# Rattus norvegicus Col7a1 (Collagen alpha-1(VII) chain)

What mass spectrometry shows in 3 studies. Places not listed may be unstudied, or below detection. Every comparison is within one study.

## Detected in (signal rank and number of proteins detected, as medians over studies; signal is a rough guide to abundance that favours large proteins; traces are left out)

• submandibular gland; #1000 of 4700 (1 study)
• prostate; #1700 of 3900 (1 study)

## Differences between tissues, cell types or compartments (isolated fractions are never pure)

• defect callus with scaffold vs contralateral bone, non-diabetic rats, 21 days — femoral bone tissue of rats — 1.9× lower (n=4)